19,20-DiHDPA

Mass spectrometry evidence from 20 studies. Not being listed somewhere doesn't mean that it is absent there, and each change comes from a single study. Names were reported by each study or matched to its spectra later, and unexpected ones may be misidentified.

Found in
- blood plasma (Homo sapiens) [6 studies]
- blood serum (Mus musculus) [3 studies]
- liver (Mus musculus) [2 studies]
- corpus luteum (Bos taurus) [1 study]
- umbilical cord blood plasma (Homo sapiens) [1 study]
- liver (Homo sapiens) [1 study]
- bronchoalveolar lavage fluid (Macaca mulatta) [1 study]
- blood plasma (Macaca mulatta) [1 study]
- left lung (Macaca mulatta) [1 study]
- right lung (Macaca mulatta) [1 study]
- trachea (Macaca mulatta) [1 study]
- heart (Mus musculus) [1 study]
- adipose tissue (Mus musculus) [1 study]
- blood plasma (Mus musculus) [1 study]
- lung (Mus musculus) [1 study]
- colon (Mus musculus) [1 study]
- blood plasma (Ovis aries) [1 study]
- adipose tissue (Ovis aries) [1 study]
- colon (Rattus norvegicus) [1 study]
- blood plasma (Rattus norvegicus) [1 study]

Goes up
- low-dose TP-252 vs control diet [blood plasma of male F344 Pirc rats]: 2x (n=7)
- high-dose TP-252 vs control diet [blood plasma of male F344 Pirc rats]: 1.7x (n=7)

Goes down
- tx-j Atp7b mutant (Wilson disease model) vs C3H control [liver of 16-week-old C3H mice]: 2.2x (n=12)